## Apoptotic chromatin condensation inducer in the nucleus (Acin1), Rattus norvegicus [E9PST5]

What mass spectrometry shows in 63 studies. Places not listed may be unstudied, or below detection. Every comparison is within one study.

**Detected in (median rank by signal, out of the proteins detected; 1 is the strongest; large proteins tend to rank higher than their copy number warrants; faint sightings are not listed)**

  R28 cells: no. 250 of 4200 (1 study)
  neurointermediate lobe of pituitary: no. 630 of 7400 (2 studies, 540 to 720)
  thymus: no. 580 of 3800 (1 study)
  INS-1 cells: no. 690 of 5000 (1 study)
  oligodendrocyte precursor cells: no. 580 of 3400 (1 study)
  heart primordium: no. 930 of 7200 (1 study)
  spermatocytes: no. 850 of 4300 (1 study)
  primitive heart tube: no. 1200 of 7100 (1 study)
  atrial cardiomyocytes: no. 910 of 4400 (1 study)
  testis: no. 990 of 4400 (2 studies, 890 to 1100)
  spermatids: no. 1100 of 4200 (1 study)
  cardiomyocytes: no. 1200 of 4700 (2 studies, 960 to 1500)
  cerebellum molecular layer: no. 1300 of 5100 (1 study)
  cortical neurons: no. 1200 of 4700 (1 study)
  astrocytes: no. 1100 of 3700 (1 study)
  NR8383 cells: no. 1400 of 6000 (1 study)
  submandibular gland: no. 1300 of 4700 (1 study)
  INS-1E cells: no. 1500 of 6300 (2 studies, 1000 to 2000)
  PC12 cells: no. 1200 of 3600 (1 study)
  bone marrow mesenchymal stromal cells: no. 1700 of 7300 (1 study)
  kidney: no. 1700 of 7300 (3 studies, 1500 to 2000)
  lung: no. 1900 of 7600 (2 studies, 1500 to 2200)
  visual cortex: no. 970 of 1900 (1 study)
  Sertoli cells: no. 1600 of 4400 (1 study)
  cerebellar white matter: no. 1800 of 4900 (1 study)
  liver: no. 1600 of 3900 (6 studies, 1400 to 2400)
  prostate: no. 1600 of 3900 (1 study)
  hippocampus: no. 2100 of 5600 (5 studies, 1300 to 3200)
  left atrium: no. 2200 of 5600 (1 study)
  spinal cord: no. 2400 of 6700 (2 studies)
  heart left ventricle: no. 1800 of 3300 (4 studies, 600 to 2400)
  heart: no. 2100 of 4400 (7 studies, 710 to 3100)
  cardiomyocyte-neuron co-culture: no. 1600 of 2500 (1 study)
  glomerulus: no. 2500 of 6200 (1 study)
  right atrium: no. 2500 of 5700 (1 study)
  brain: no. 2000 of 3900 (3 studies, 1500 to 2400)
  skeletal muscle: no. 2000 of 3400 (1 study)
  nucleus accumbens: no. 2800 of 5900 (2 studies, 2700 to 2800)
  frontal cortex: no. 2700 of 5800 (2 studies, 2300 to 3200)
  kidney tubules: no. 2900 of 5900 (1 study)
  RCS cells: no. 2200 of 3400 (1 study)
  trigeminal ganglion: no. 2700 of 4800 (1 study)
  medial prefrontal cortex: no. 2700 of 4500 (1 study)
  right ventricle: no. 2900 of 5300 (1 study)
  left ventricle: no. 3200 of 5400 (1 study)
  cultured neuronal cells: no. 3500 of 6300 (1 study)
  medial amygdala: no. 3100 of 4500 (1 study)

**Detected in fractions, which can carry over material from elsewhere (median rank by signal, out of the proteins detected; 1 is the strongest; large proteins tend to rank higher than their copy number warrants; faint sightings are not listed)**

  INS-1E cells, nucleus: no. 470 of 9300 (1 study)
  forebrain, nucleus: no. 200 of 850 (1 study)
  INS-1E cells, membranes: no. 2500 of 9300 (1 study)

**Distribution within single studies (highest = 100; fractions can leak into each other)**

  left atrium 100, right atrium 89, right ventricle 50, left ventricle 41
  testis 100, lung 49, kidney 38, skeletal muscle 32
  fractions of INS-1E cells: nucleus 100, whole 9, membranes 6, cytoplasm 2

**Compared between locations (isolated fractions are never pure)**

  Rattus norvegicus INS-1E cells | cytoplasm vs total lysate | 5.1× lower (n=3)
  Rattus norvegicus INS-1E cells | membrane fraction vs total lysate | 1.8× lower (n=3)
  Rattus norvegicus INS-1E cells | nucleus vs total lysate | 9.5× higher (n=3)
  heart tissue of rats | left atrium vs left ventricle | 2.4× higher (n=3)
  heart tissue of rats | right atrium vs right ventricle | 1.6× higher (n=3)
  Rattus norvegicus | testis vs kidney | 2.7× higher (n=4)
  Rattus norvegicus | testis vs liver | 2.1× higher (n=3)

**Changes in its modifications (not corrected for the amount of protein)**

  S385 phosphorylation (E9PST5): differentiated rat L6 myotubes | DNP vs untreated | 1.6× higher (n=4)
  S385 phosphorylation (E9PST5): differentiated rat L6 myotubes | hyperosmotic stress vs untreated | 2.2× higher (n=3)
  S479 phosphorylation (E9PST5): kidney of Wistar rats | tacrolimus vs DMSO/PEG vehicle | 1.4× lower (n=5)
  S584 phosphorylation (E9PST5): differentiated rat L6 myotubes | DNP vs untreated | 9.3× lower (n=4)
  S711 phosphorylation (E9PST5): differentiated rat L6 myotubes | hyperosmotic stress vs untreated | 3× lower (n=3)